Uncharacterized protein (CD276) in Cavia porcellus

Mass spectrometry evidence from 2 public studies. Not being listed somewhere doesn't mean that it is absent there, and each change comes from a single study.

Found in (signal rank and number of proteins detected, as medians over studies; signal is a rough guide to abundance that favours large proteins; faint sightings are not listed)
• sclera; #2400 of 6100 (1 study)
• choroid; #3100 of 6700 (1 study)

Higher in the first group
• left ventricle free wall of guinea pig hearts | aortic constriction plus isoproterenol heart failure vs sham control | 1.4× (n=4)